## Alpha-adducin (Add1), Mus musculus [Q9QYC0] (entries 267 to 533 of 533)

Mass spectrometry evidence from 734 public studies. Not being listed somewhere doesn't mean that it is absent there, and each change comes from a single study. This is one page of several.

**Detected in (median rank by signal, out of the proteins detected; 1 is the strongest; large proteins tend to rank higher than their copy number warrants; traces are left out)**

• ML-1 cells	rank 2800 of 7000 (1 study)
• oocytes	rank 2000 of 3600 (2 studies, 1900 to 2100)
• 1-cell embryo	rank 1700 of 2500 (1 study)
• cancer-associated fibroblasts	rank 2500 of 5500 (1 study)
• RAW264.7 cells	rank 2400 of 4900 (3 studies, 1300 to 2400)
• preosteoclasts	rank 2500 of 5600 (1 study)
• sperm	rank 2300 of 4600 (2 studies, 2200 to 2400)
• Hoxb8-derived macrophages	rank 2500 of 5100 (2 studies, 2300 to 2600)
• liver	rank 2500 of 5300 (60 studies, middle half 2100 to 2800)
• GT1-7 cells	rank 2100 of 3700 (1 study)
• NCU10K cells	rank 2100 of 3600 (1 study)
• splenic red pulp macrophages	rank 2800 of 6400 (1 study)
• embryonic stem cells	rank 2600 of 5300 (19 studies, middle half 2300 to 2900)
• calvarial osteoblasts	rank 2500 of 4800 (1 study)
• quadriceps muscle	rank 2300 of 4200 (2 studies, 2000 to 2600)
• blastocyst	rank 2400 of 4400 (3 studies, 2100 to 2500)
• Hepa 1-6 cells	rank 2800 of 6100 (2 studies, 1600 to 4000)
• gastruloids	rank 2600 of 5000 (1 study)
• B16 cells	rank 2800 of 5600 (1 study)
• KPK cells	rank 2300 of 3700 (1 study)
• round spermatids	rank 3100 of 6100 (2 studies, 2300 to 3800)
• BMA3.1A7 cells	rank 2900 of 5500 (1 study)
• N9 microglia	rank 3100 of 6300 (1 study)
• B16-F10 cells	rank 3400 of 7400 (1 study)
• hematopoietic progenitor cells	rank 3300 of 6600 (1 study)
• mammary xenograft tumor (Homo sapiens with Mus musculus)	rank 3800 of 8100 (1 study)
• immortalized bone marrow-derived macrophages	rank 3300 of 5700 (2 studies, 2900 to 3600)
• Paneth cells	rank 2900 of 4600 (1 study)
• mini-oocytes	rank 3500 of 6000 (1 study)
• IMG microglial cells	rank 4000 of 7700 (2 studies, 3700 to 4300)
• Paneth cells (Mus musculus with Salmonella enterica)	rank 3100 of 4600 (1 study)
• hepatocytes	rank 3300 of 5300 (2 studies, 2600 to 4100)
• primary myoblasts	rank 4000 of 6000 (1 study)

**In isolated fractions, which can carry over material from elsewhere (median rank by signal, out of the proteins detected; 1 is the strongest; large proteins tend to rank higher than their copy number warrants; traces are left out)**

• hippocampus, cytosol	rank 180 of 7800 (1 study)
• spinal cord, insoluble fraction	rank 150 of 3800 (1 study)
• hippocampus, FACS-sorted mossy fiber synaptosomes	rank 130 of 2400 (1 study)
• cerebral cortex, cytosol	rank 240 of 8200 (1 study)
• brain, membranes	rank 180 of 3900 (3 studies, 170 to 270)
• cerebral cortex, synaptosomes	rank 250 of 6400 (2 studies, 240 to 260)
• cerebral cortex, synaptoneurosomes	rank 240 of 5500 (2 studies, 190 to 280)
• hippocampus, synaptic membranes	rank 190 of 2900 (1 study)
• brain, synaptoneurosomes	rank 270 of 4300 (1 study)
• hippocampus, synaptosomes	rank 300 of 3900 (6 studies, 210 to 630)
• prefrontal cortex, synaptic membranes	rank 270 of 3100 (1 study)
• cerebellum, synaptic membranes	rank 320 of 3000 (1 study)
• hippocampus, soluble fraction	rank 230 of 1500 (1 study)
• striatum, synaptosomes	rank 550 of 7800 (1 study)
• synaptosomes	rank 310 of 2300 (2 studies, 290 to 330)
• inferior colliculus, synaptosome-enriched P2 fraction	rank 450 of 4700 (1 study)
• cerebral cortex, synaptic fraction	rank 290 of 1700 (1 study)
• brain and spinal cord, myelin	rank 490 of 4400 (1 study)
• hippocampus, autophagic vesicles	rank 320 of 1800 (1 study)
• striatum synaptosomes, synaptosomes	rank 390 of 2500 (1 study)
• brain microvessels, microvascular fragments	rank 780 of 9100 (1 study)
• brain, synaptic vesicles	rank 460 of 3100 (1 study)
• striatum, synaptic membranes	rank 430 of 2700 (2 studies, 210 to 660)
• hippocampus, P2 membrane fraction	rank 470 of 2900 (1 study)
• retina outer nuclear layer, outer nuclear layer	rank 510 of 3200 (1 study)
• retina, membranes	rank 470 of 2600 (2 studies, 320 to 610)
• lung, nuclear extract	rank 790 of 7400 (1 study)
• brain, mitochondria	rank 500 of 2700 (2 studies, 460 to 540)
• lung, integral membranes	rank 450 of 2200 (1 study)
• cerebral cortex, synaptic membranes	rank 340 of 1100 (1 study)
• blood plasma, extracellular vesicles	rank 390 of 1500 (1 study)
• brain, synaptosomes	rank 430 of 1800 (1 study)
• brown adipose tissue, mitochondria	rank 740 of 4300 (1 study)
• forebrain, integral membranes	rank 530 of 1900 (1 study)
• GT1-7 cells, mitochondria	rank 710 of 3400 (1 study)
• heart, membranes	rank 880 of 4900 (1 study)
• T-cell blasts, T-cell immunological synaptosomes	rank 720 of 3300 (1 study)
• cortical cultures, culture medium (Mus musculus with Human alphaherpesvirus 1)	rank 640 of 2600 (1 study)
• tail tendon, soluble fraction	rank 650 of 2600 (1 study)
• intestinal organoids, mitochondria	rank 680 of 2700 (1 study)
• bone marrow, cytoplasm	rank 1100 of 7300 (1 study)
• kidney, extracted fraction	rank 640 of 2300 (1 study)
• cortical cultures, culture medium	rank 670 of 2500 (1 study)
• kidney, nuclear extract	rank 1100 of 7200 (1 study)
• spleen, integral membranes	rank 640 of 2200 (1 study)
• pancreas, soluble fraction	rank 920 of 4000 (1 study)
• bone marrow neutrophils, neutrophil extracellular traps	rank 1000 of 4600 (1 study)
• brown adipocytes, mitochondria	rank 850 of 3200 (1 study)
• early differentiated embryonic stem cells, chromatin	rank 1000 of 4200 (1 study)
• heart left ventricle, soluble fraction	rank 1200 of 5500 (1 study)
• small intestinal epithelial cells, membranes	rank 1300 of 6400 (1 study)
• brain, nucleus	rank 910 of 3100 (1 study)
• C2C12 cells, nucleus	rank 1300 of 5800 (1 study)
• C2C12 cells, cytoplasm	rank 1500 of 6900 (1 study)
• gonadal white adipocytes, culture medium	rank 1600 of 6900 (1 study)
• small intestinal epithelial cells, cytosol	rank 1400 of 4900 (1 study)
• bone marrow, membranes	rank 2100 of 8500 (1 study)
• embryonic stem cells, nucleus	rank 1900 of 6700 (1 study)

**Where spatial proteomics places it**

• actin-binding proteins	cortical neurons

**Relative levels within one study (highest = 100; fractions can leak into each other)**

• right atrium 100, left atrium 83, right ventricle 47, left ventricle 42
• glomerular endothelial cells 100, mesangial cells 73, podocytes 21
• brain 100, kidney 30, liver 11
• spleen 100, lung 69, thymus 32
• late 1-cell embryo 100, MII oocytes 94, blastocyst 83, late 2-cell embryo 61, down to 8-cell embryo 36
• tendon 100, muscle-tendon junction 24, skeletal muscle 19
• microglia 100, cultured microglia 54, BV-2 cells 34
• brain 100, kidney 32, liver 18
• brain 100, kidney 42, lung 36, subcutaneous white adipose tissue 24, down to liver 10
• dorsal spinal cord 100, sciatic nerve 68, dorsal root ganglion 39, paw skin 18
• fractions of 4T1 cells: 2800 g pellet 100, large extracellular vesicles 98, blebbisomes 60, small extracellular vesicles 53, down to motile vesicles 24

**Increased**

• primary B cells from mouse lymph nodes, activated in culture | rapamycin vs no rapamycin, both with anti-IgM + anti-CD40 + IL-4 | 1.5x (n=3)
• mouse Ba/F3 cells expressing FLT3-ITD with the insertion in the tyrosine kinase domain | quizartinib (24 h) vs untreated | 1.7x (n=4)
• subcellular fractions of mouse Ba/F3 cells expressing FLT3-ITD in the juxtamembrane domain | midostaurin (100 nM, 24 h) vs untreated | 1.8x (n=3)
• brain of C57BL/6J mice | 4 weeks vs 1 week of age | 1.8x (n=9)
• 46C mouse embryonic stem cells | 2i + LIF medium vs serum + LIF medium | 1.7x (n=2)
• mouse embryonic stem cell-derived gastruloids | 96 h vs 0 h | 1.7x (n=3)
• mouse embryonic stem cell-derived gastruloids | 120 h vs 0 h | 2.3x (n=3)
• neutrophils differentiated from mouse Hoxb8 cells for 4 days vs mouse Hoxb8 cell-derived progenitors, before differentiation | day 4 neutrophils vs day 0 progenitors, control cells | 4.3x (n=3)
• mouse lung tumor-derived cells expressing Eml4-Alk variant 1 | lorlatinib vs DMSO | 2x (n=4)
• oocytes isolated from mouse ovaries | postnatal day 15 vs day 10 | 2.3x (n=6)
• sorted male germ cells from mouse testis | round spermatids vs late diplotene spermatocytes | 2.2x (n=3)
• testis of 11-month-old male mice | human aromatase overexpression (AROM+) vs wild type | 1.9x (n=3)

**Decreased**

• primary B cells from mouse lymph nodes, activated in culture | LPS + IL-4 stimulation vs naive | 2.9x (n=3)
• primary B cells from mouse lymph nodes | activated vs naive | 2.6x (n=3)
• CD19+ B cells sorted from lymph nodes of adult C57BL/6 mice | LPS and IL-4 (24 h) vs naive | 2.2x (n=3)
• B cells purified from lymph nodes of adult C57BL/6 mice | anti-CD40 + IL-4 (40 h) vs naive | 3.9x (n=3)
• B cells purified from lymph nodes of adult C57BL/6 mice | anti-IgM (40 h) vs naive | 2x (n=3)
• B cells purified from lymph nodes of adult C57BL/6 mice | anti-IgM + anti-CD40 (40 h) vs naive | 3.1x (n=3)
• B cells purified from lymph nodes of adult C57BL/6 mice | anti-IgM + anti-CD40 + IL-4 (40 h) vs naive | 3.3x (n=3)
• B cells purified from lymph nodes of adult C57BL/6 mice | anti-IgM + IL-4 (40 h) vs naive | 2.9x (n=3)
• primary CD4+ T cells from mice transduced with an empty vector | CD3/CD28 activation for 24 h vs non-stimulated, empty vector | 2.3x (n=4)
• primary CD4+ T cells from mice transduced with an empty vector | CD3/CD28 activation for 48 h vs non-stimulated, empty vector | 3.7x (n=4)
• CD8+ T cells from wild-type mice | CD3/CD28 stimulation for 48 h vs not stimulated, Foxk1 knockout | 3.6x (n=4)
• EpCAM+ colonic epithelial cells sorted from distal colon of C57BL/6 mice | wild-type C. rodentium-attached cells (6 dpi) vs uninfected | 1.9x (n=3)
• EpCAM+ colonic epithelial cells sorted from distal colon of C57BL/6 mice | CRM12 C. rodentium-attached cells (6 dpi) vs uninfected | 2.4x (n=3)
• mouse embryonic stem cells (E14TG2a) differentiated towards epiblast-like cells | 72 h of epiblast-like cell induction vs untreated | 2.3x (n=4)
• mouse E14Tg2a embryonic stem cells | serum/LIF steady state vs 2iL ground state | 2.8x (n=3)
• mouse E14Tg2a embryonic stem cells | epiblast-like stem cells (72 h) vs 2iL ground state | 2.5x (n=3)
• mouse E14Tg2a embryonic stem cells | 2iL to serum/LIF for 1 day vs 2iL | 2.6x (n=3)
• mouse E14Tg2a embryonic stem cells | 2iL to serum/LIF for 3 days vs 2iL | 3.4x (n=3); this study has 2 more such comparisons
• intestinal epithelial cells isolated from the colon of mice | wild-type Citrobacter rodentium infection vs uninfected | 1.5x (n=2)
• mouse oocytes and preimplantation embryos | late 2-cell embryo vs late 1-cell embryo | 1.7x (n=3)
• livers of adult female mice after 24 h fasting | hepatocyte Tsc1 knockout with RagA GTP vs wild type | 1.5x (n=4)
• lung tissue of mice | bleomycin vs saline, in Vcan heterozygous mice | 1.6x (n=3)
• macrophages differentiated in culture from mouse Hoxb8 progenitors with M-CSF | poly(I:C) (10 µg/ml, 24 h) vs untrained | 1.7x (n=4)
• mouse MBEC4 brain microvascular endothelial cells | low arginine vs normal arginine medium, both with DMSO | 1.5x (n=3)
• mouse MBEC4 brain microvascular endothelial cells | low arginine vs normal arginine medium, both with GCN2iB | 1.5x (n=3)
• allograft tumors of mouse melanoma cells grown in C57BL/6 mice | Ndufs4 knockout vs non-targeting control | 1.6x (n=4)
• oocyte-like cells (mini-oocytes) induced in culture from mouse embryonic stem cells vs fully grown oocytes collected from ovaries of mice | 4F mini-oocytes (day 21) vs in vivo fully grown oocytes | 4.8x (n=3)
• oocyte-like cells (mini-oocytes) induced in culture from mouse embryonic stem cells vs fully grown oocytes collected from ovaries of mice | 8F mini-oocytes (day 21) vs in vivo fully grown oocytes | 6.6x (n=3)
• MutuDC dendritic cell line from mouse | CpG vs mock | 1.7x (n=3)
• naive CD4+ T cells purified from spleens of mice | 24 h activation with anti-CD3/CD28 vs resting, young mice | 2.4x (n=3)
• mouse NIH-3T3 fibroblasts | valinomycin vs vehicle | 3.5x (n=3)
• mouse NIH/3T3 fibroblasts | cycloheximide vs control | 2.4x (n=4)
• primary hepatocytes isolated from liver of adult male C57BL/6NTac mice and 2D-cultured vs liver of adult male C57BL/6NTac mice | 24 h 2D culture of primary hepatocytes vs whole liver | 1.7x (n=8)
• sorted male germ cells from mouse testis | early diplotene vs late pachytene spermatocytes | 2.2x (n=3)
• flow-sorted splenic CD4+ T cells from Plasmodium chabaudi-infected mice at day 6 of infection | activated (CD11a-positive) vs control (CD11a-negative) CD4+ T cells, in wild-type mice | 1.7x (n=3)
• flow-sorted splenic CD4+ T cells from Plasmodium chabaudi-infected mice at day 6 of infection | activated (CD11a-positive) vs control (CD11a-negative) CD4+ T cells, in P2rx7 knockout mice | 1.5x (n=3)
• synaptic membrane fraction from striatum of mice | glutamatergic neuron-specific Fbxo7 knockout vs wild type | 1.5x (n=3)
• subcutaneous white adipose tissue of adult male C57BL/6 mice | high-fat diet vs control diet | 1.6x (n=6)
• subcutaneous white adipose tissue of adult male C57BL/6 mice | high-fat diet in low responders vs control diet | 1.7x (n=5)

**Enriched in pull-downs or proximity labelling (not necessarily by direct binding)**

• streptavidin pull-downs of biotinylated proteins from isolated cortical blood vessels of adult mice with astrocyte-specific AAV expression | astrocyte TurboID endfoot pull-down vs tdTomato control pull-down, both LPS-injected | 3.7x (n=3)
• cerebral cortex of E18.5 mouse embryos | anti-Menin pull-down vs control IgG pull-down | 9.2x (n=2)
• co-immunoprecipitates from cultured mouse hippocampal neurons (DIV 20) | alpha-adducin pull-down vs control IgG | quantified only in adducin bait (n=2)
• TurboGFP-Trap pull-downs from mouse IBA brown pre-adipocyte cells with doxycycline-inducible tGFP constructs | TRIB3-tGFP pull-down vs tGFP alone | 2.8x (n=3)
• streptavidin pull-downs from medial forebrain bundle of adult mice with APEX2 expressed in dopaminergic neurons | APEX2 labeling vs APEX2-negative control | 2.3x (n=4)
• streptavidin pull-downs from plantar paw skin of adult mice fed biotin water | Advillin-Cre TurboID vs Cre-negative control, both given biotin water | 2.4x (n=9)
• streptavidin pull-downs from ventral midbrain of adult mice with APEX2 expressed in dopaminergic neurons | APEX2 labeling vs APEX2-negative control | 9.7x (n=4)

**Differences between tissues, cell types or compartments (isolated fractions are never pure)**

• extracellular vesicles from mouse 4T1 breast cancer cells | MoVes vs small EVs | 1.9x lower (n=3)
• extracellular vesicles from mouse 4T1 breast cancer cells | MoVes vs large EVs | 4.4x lower (n=3)
• Mus musculus | brain capillary fraction vs whole brain lysate | 3.1x lower (n=4)
• Mus musculus | isolated brain endothelial cells vs full brain tissue | 3.5x lower (n=4)
• Mus musculus synaptic membranes | cerebellum vs hippocampus, males | 1.5x lower (n=4)
• Mus musculus | GFP-positive interneurons vs GFP-negative cells, both from sham mice | 1.5x higher (n=6)
• Mus musculus | dorsal spinal cord vs dorsal root ganglia | 2.5x higher (n=6)
• Mus musculus | kidney vs brain | 3.3x lower (n=2)
• Mus musculus | kidney vs brain | 3.2x lower (n=2)
• Mus musculus nuclear extract | kidney vs liver, ZT4 | 3.7x higher (n=3)
• Mus musculus nuclear extract | kidney vs liver, ZT7 | 5.2x higher (n=3)
• Mus musculus nuclear extract | kidney vs liver, ZT10 | 4.3x higher (n=3)
• heart tissue of mice | left atrium vs left ventricle | 1.9x higher (n=3)
• Mus musculus | liver vs brain | 8.9x lower (n=2)
• Mus musculus | liver vs brain | 5.7x lower (n=2)
• Mus musculus nuclear extract | lung vs liver, ZT7 | 5.6x higher (n=3)
• Mus musculus nuclear extract | lung vs liver, ZT10 | 6.9x higher (n=3)
• mouse neural stem cells | nucleus vs whole cell input | 1.8x higher (n=4)
• mouse neural stem cells | nucleus vs cytosol | 1.9x higher (n=4)
• Mus musculus | sorted mast cells vs total peritoneal exudate cells | 1.8x lower (n=6)
• Mus musculus | pDC vs cDC2 | 1.9x lower (n=4)
• Mus musculus | podocytes vs endothelial cells | 4.6x lower (n=5)
• Mus musculus | outer nuclear layer vs photoreceptor segments, in control mice | 3.4x higher (n=6)
• heart tissue of mice | right atrium vs right ventricle | 2.1x higher (n=3)
• Mus musculus T-cell blasts | TIS vs parental cell lysate | 2.3x higher (n=3)
• Mus musculus T-cell blasts | exosomes vs parental cell lysate | 2.9x lower (n=3)
• Mus musculus T-cell blasts | TIS vs parental cell lysate | 3.5x higher (n=3)
• Mus musculus T-cell blasts | exosomes vs parental cell lysate | 1.5x lower (n=3)
• Mus musculus T-cell blasts | CD8+ vs CD4+ T-cell blast lysate | 1.7x lower (n=3)
• soleus muscle of mice, dissected into parts | tendon vs central muscle | 5.7x higher (n=4)
• soleus muscle of mice, dissected into parts | tendon vs muscle-tendon junction | 4x higher (n=4)
• Mus musculus | thymus vs spleen | 3.4x lower (n=3)

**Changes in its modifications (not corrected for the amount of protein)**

• S12 phosphorylation (Q9QYC0): 3T3-L1 adipocytes differentiated in culture from fibroblasts | BCNU and auranofin (2 h) vs untreated, both stimulated with insulin | 2.1x higher (n=4)
• S12 phosphorylation (Q9QYC0): 3T3-L1 adipocytes differentiated in culture from fibroblasts | insulin stimulation vs no insulin, both untreated | 2.1x higher (n=4)
• S12 phosphorylation (Q9QYC0): mouse 3T3-L1 adipocytes differentiated in culture | insulin (100 nM, 10 min) vs no insulin, in control cells | 3.6x higher (n=6)
• S12 phosphorylation (Q9QYC0): mouse 3T3-L1 adipocytes differentiated in culture | insulin (100 nM, 10 min) vs no insulin, in TNF-treated cells | 2.3x higher (n=4)
• S12 phosphorylation (Q9QYC0): mouse 3T3-L1 adipocytes differentiated in culture | insulin (100 nM, 10 min) vs no insulin, in MPQ-treated cells | 3.6x higher (n=4)
• S12 phosphorylation (Q9QYC0): mouse 3T3-L1 adipocytes differentiated in culture | insulin (100 nM, 10 min) vs no insulin, in antimycin A-treated cells | 3.6x higher (n=4); this study has 4 more such comparisons
• S12 phosphorylation (Q9QYC0): mouse Ba/F3 pro-B cells expressing JAK2 | EPO vs untreated, wild-type JAK2 | 3.2x higher (n=4)
• S12 phosphorylation (Q9QYC0): mouse Ba/F3 pro-B cells expressing JAK2 | ruxolitinib and EPO vs EPO alone, wild-type JAK2 | 4.8x lower (n=4)
• S12 phosphorylation (Q9QYC0): mouse embryonic stem cells (E14TG2a) differentiated towards epiblast-like cells | 72 h of epiblast-like cell induction vs untreated | 3x lower (n=4)
• S12 phosphorylation (Q9QYC0): mouse NMuMG mammary epithelial cells stably expressing the indicated construct | Fgfr2 lacking exon 18 overexpression vs GFP | 1.9x higher (n=4)
• S12 phosphorylation (Q9QYC0): mouse NMuMG mammary epithelial cells stably expressing the indicated construct | Fgfr2 lacking exon 18 vs full-length Fgfr2 | 1.7x higher (n=4)
• S355 phosphorylation (Q9QYC0): mouse 3T3-L1 adipocytes differentiated in culture | dexamethasone vs untreated, both insulin-stimulated | 2.1x lower (n=4)
• S355 phosphorylation (Q9QYC0): mouse Ba/F3 pro-B cells expressing JAK2 | JAK2 V617F vs wild-type JAK2, both untreated | 2.3x higher (n=4)
• S364 phosphorylation (Q9QYC0): mouse 3T3-L1 adipocytes differentiated in culture | dexamethasone vs untreated, both insulin-stimulated | 3.1x lower (n=4)
• S366 phosphorylation (Q9QYC0): mouse 3T3-L1 adipocytes differentiated in culture | dexamethasone vs untreated, both insulin-stimulated | 2.7x lower (n=4)
• S366 phosphorylation (Q9QYC0): mouse Ba/F3 pro-B cells expressing JAK2 V617F | MEK inhibitor vs DMSO | 7.8x higher (n=4)
• S408 phosphorylation (Q9QYC0): cortex of 4-6 week-old mice | TrkC D240A;D242A knock-in vs wild type | 1.7x lower (n=4)
• S427 phosphorylation (Q9QYC0): mouse Ba/F3 pro-B cells expressing JAK2 | ruxolitinib and EPO vs EPO alone, wild-type JAK2 | 2.4x higher (n=4)
• S427 phosphorylation (Q9QYC0): mouse Ba/F3 pro-B cells expressing JAK2 V617F | Ybx1 shRNA knockdown vs non-targeting shRNA | 2.4x higher (n=4)
• S427 phosphorylation (Q9QYC0): cortex of 4-6 week-old mice | TrkC D240A;D242A knock-in vs wild type | 1.5x lower (n=4)
• S427+S431 phosphorylation (Q9QYC0): cortex of 4-6 week-old mice | TrkC D240A;D242A knock-in vs wild type | 1.4x lower (n=4)
• S427+S436 phosphorylation (Q9QYC0): cortex of 4-6 week-old mice | TrkC D240A;D242A knock-in vs wild type | 1.7x lower (n=4)
• S431 phosphorylation (Q9QYC0): mouse 3T3-L1 adipocytes differentiated in culture | dexamethasone vs untreated, both insulin-stimulated | 1.6x lower (n=4)
• S431 phosphorylation (Q9QYC0): mouse 3T3-L1 adipocytes differentiated in culture | dexamethasone vs untreated, both unstimulated | 1.7x lower (n=4)
• S436 phosphorylation (Q9QYC0): mouse 3T3-L1 adipocytes differentiated in culture | dexamethasone vs untreated, both unstimulated | 1.7x lower (n=4)
• S436 phosphorylation (Q9QYC0): mouse Ba/F3 pro-B cells expressing JAK2 V617F | Ybx1 shRNA knockdown vs non-targeting shRNA | 1.8x higher (n=4)
• S465 phosphorylation (Q9QYC0): mouse Ba/F3 pro-B cells expressing JAK2 | JAK2 V617F vs wild-type JAK2, both untreated | 33x lower (n=4)
• S465 phosphorylation (Q9QYC0): quiescent primary lung fibroblasts from mice, grown to confluence in culture | 32 °C vs 37 °C, both in 350 mOsm/l medium | 1.4x higher (n=2)
• S481 phosphorylation (Q9QYC0): cortex of 4-6 week-old mice | TrkC D240A;D242A knock-in vs wild type | 1.3x higher (n=4)
• S481 phosphorylation (Q9QYC0): hippocampus of 4-week-old mice | TrkC D240A;D242A knock-in vs wild type | 1.3x higher (n=4)
• S586 phosphorylation (Q9QYC0): mouse 3T3-L1 adipocytes differentiated in culture | dexamethasone vs untreated, both insulin-stimulated | 2x lower (n=4)
• S586 phosphorylation (Q9QYC0): mouse 3T3-L1 adipocytes differentiated in culture | dexamethasone vs untreated, both unstimulated | 1.7x lower (n=4)
• S586 phosphorylation (Q9QYC0): mouse Ba/F3 cells expressing FLT3-ITD with the insertion in the juxtamembrane domain | quizartinib (24 h) vs untreated | 4.3x higher (n=4)
• S586 phosphorylation (Q9QYC0): ULK1/ULK2 double knockout mouse embryonic fibroblasts | HBSS starvation (1 h) vs fed DMEM, in ULK1-re-expressing cells | 2.9x higher (n=5)
• S586 phosphorylation (UID9410): mouse IB10 embryonic stem cells | 1 Gy X-rays vs unirradiated, 4 h after irradiation | 1.5x lower (n=6)
• S586 phosphorylation (Q9QYC0): quiescent primary lung fibroblasts from mice, grown to confluence in culture | 32 °C vs 37 °C, both in 350 mOsm/l medium | 1.9x lower (n=2)
• S600 phosphorylation (Q9QYC0): mouse Ba/F3 pro-B cells expressing JAK2 | JAK2 V617F vs wild-type JAK2, both untreated | 1.9x lower (n=4)
• S600 phosphorylation (Q9QYC0): mouse Ba/F3 pro-B cells expressing JAK2 V617F | Ybx1 shRNA knockdown vs non-targeting shRNA | 2.9x higher (n=4)
• S600 phosphorylation (Q9QYC0): striatum of mice | low dose SKF vs vehicle | 7.1x lower (n=4)
• S600+S613+T614 phosphorylation (Q9QYC0): cortex of 4-6 week-old mice | TrkC D240A;D242A knock-in vs wild type | 1.8x lower (n=4)
• S600+T610 phosphorylation (Q9QYC0): cortex of 4-6 week-old mice | TrkC D240A;D242A knock-in vs wild type | 1.8x lower (n=4)
• S724 phosphorylation (Q9QYC0): mouse 3T3-L1 adipocytes differentiated in culture | chronic insulin vs untreated, both insulin-stimulated | 1.7x lower (n=4)
• S724 phosphorylation (Q9QYC0): mouse 3T3-L1 adipocytes differentiated in culture | dexamethasone vs untreated, both insulin-stimulated | 1.5x lower (n=4)
• S724 phosphorylation (Q9QYC0): mouse Ba/F3 pro-B cells expressing JAK2 | EPO vs untreated, wild-type JAK2 | 5.1x higher (n=4)
• S724 phosphorylation (Q9QYC0): mouse Ba/F3 pro-B cells expressing JAK2 | ruxolitinib and EPO vs EPO alone, wild-type JAK2 | 2.2x lower (n=4)
• S724 phosphorylation (Q9QYC0): brain (anterior left hemisphere) of mice | P301S (PS19) tauopathy model vs wild type | 1.5x higher (n=4)
• T358 phosphorylation (Q9QYC0): mouse 3T3-L1 adipocytes differentiated in culture | dexamethasone vs untreated, both insulin-stimulated | 1.6x lower (n=4)
• T358 phosphorylation (Q9QYC0): mouse 3T3-L1 adipocytes differentiated in culture | dexamethasone vs untreated, both unstimulated | 1.6x lower (n=4)
• T429 phosphorylation (Q9QYC0): mouse Ba/F3 pro-B cells expressing JAK2 | ruxolitinib and EPO vs EPO alone, wild-type JAK2 | quantified only in WT RUX+EPO (n=4)
• T429 phosphorylation (Q9QYC0): mouse embryonic stem cells (E14TG2a) differentiated towards epiblast-like cells | 72 h of epiblast-like cell induction vs untreated | quantified only in 0 min (n=4)
• T482 phosphorylation (Q9QYC0): mouse 3T3-L1 adipocytes differentiated in culture | chronic insulin vs untreated, both insulin-stimulated | 3.3x lower (n=4)
• T610 phosphorylation (Q9QYC0): 3T3-L1 adipocytes differentiated in culture from fibroblasts | insulin stimulation vs no insulin, both untreated | 2.1x higher (n=4)
• T610 phosphorylation (Q9QYC0): mouse 3T3-L1 adipocytes differentiated in culture | insulin (100 nM, 10 min) vs no insulin, in control cells | 2.5x higher (n=6)
• T610 phosphorylation (Q9QYC0): mouse 3T3-L1 adipocytes differentiated in culture | insulin (100 nM, 10 min) vs no insulin, in dexamethasone-treated cells | 2.1x higher (n=4)
• T610 phosphorylation (Q9QYC0): mouse 3T3-L1 adipocytes differentiated in culture | insulin (100 nM, 10 min) vs no insulin, in TNF-treated cells | 1.8x higher (n=4)
• T610 phosphorylation (Q9QYC0): mouse 3T3-L1 adipocytes differentiated in culture | chronic insulin vs untreated, both insulin-stimulated | 2.2x lower (n=4); this study has 3 more such comparisons
• T610 phosphorylation (Q9QYC0): mouse Ba/F3 pro-B cells expressing JAK2 | JAK2 V617F vs wild-type JAK2, both untreated | 1.9x higher (n=4)
• T610 phosphorylation (Q9QYC0): Erk1-knockout, Erk2-null mouse embryonic stem cells expressing analogue-sensitive Erk2 Q103A and inducible cRAF-ErT2 | 4OHT induction of cRAF-ErT2 (2 h) vs non-induced, both with DMSO | 1.6x higher (n=3)
• T610 phosphorylation (Q9QYC0): quiescent primary lung fibroblasts from mice, grown to confluence in culture | 32 °C vs 37 °C, both in 350 mOsm/l medium | 1.4x higher (n=2)
• T610 phosphorylation (Q9QYC0): mouse NIH3T3 cell clones stably expressing human Erk1 | BVD-523 vs no inhibitor, Erk1 R84S, day 3 | 1.7x lower (n=3)
• T610 phosphorylation (Q9QYC0): striatum of mice | low dose SKF vs vehicle | 8x lower (n=4)
• T614 phosphorylation (Q9QYC0): mouse 3T3-L1 adipocytes differentiated in culture | insulin (100 nM, 10 min) vs no insulin, in control cells | 2.2x higher (n=6)
• T614 phosphorylation (Q9QYC0): mouse 3T3-L1 adipocytes differentiated in culture | insulin (100 nM, 10 min) vs no insulin, in dexamethasone-treated cells | 2.1x higher (n=4)
• T614 phosphorylation (Q9QYC0): mouse 3T3-L1 adipocytes differentiated in culture | insulin (100 nM, 10 min) vs no insulin, in MPQ-treated cells | 2.1x higher (n=4)
• T614 phosphorylation (Q9QYC0): mouse 3T3-L1 adipocytes differentiated in culture | insulin (100 nM, 10 min) vs no insulin, in antimycin A-treated cells | 1.6x higher (n=4); this study has 4 more such comparisons
• T614 phosphorylation (Q9QYC0): mouse Ba/F3 pro-B cells expressing JAK2 | JAK2 V617F vs wild-type JAK2, both untreated | 3.4x higher (n=4)
• T614 phosphorylation (Q9QYC0): mouse Ba/F3 pro-B cells expressing JAK2 | EPO vs untreated, wild-type JAK2 | 2.2x higher (n=4)
• T614 phosphorylation (Q9QYC0): mouse embryonic stem cells (E14TG2a) differentiated towards epiblast-like cells | 30 min of epiblast-like cell induction vs untreated | 3.9x higher (n=4)
• T614 phosphorylation (Q9QYC0): mouse embryonic stem cells (E14TG2a) differentiated towards epiblast-like cells | 1 h of epiblast-like cell induction vs untreated | 4x higher (n=4)
• T614 phosphorylation (Q9QYC0): Erk1-knockout, Erk2-null mouse embryonic stem cells expressing analogue-sensitive Erk2 Q103A and inducible cRAF-ErT2 | 4OHT induction of cRAF-ErT2 (2 h) vs non-induced, both with DMSO | 1.8x higher (n=3)
• T614 phosphorylation (Q9QYC0): mouse NIH3T3 cell clones stably expressing human Erk1 | BVD-523 vs no inhibitor, Erk1 R84S, day 3 | 1.9x lower (n=3)
• T614 phosphorylation (Q9QYC0): striatum of mice | low dose SKF vs vehicle | 2.9x lower (n=4)
• Y24 phosphotyrosine (Q9QYC0): mouse NMuMG mammary epithelial cells stably expressing the indicated construct | Fgfr2 lacking exon 18 vs full-length Fgfr2 | 2.1x higher (n=3)
• Y550 phosphotyrosine (Q9QYC0): mouse NMuMG mammary epithelial cells stably expressing the indicated construct | Fgfr2 lacking exon 18 vs full-length Fgfr2 | 2.1x higher (n=3)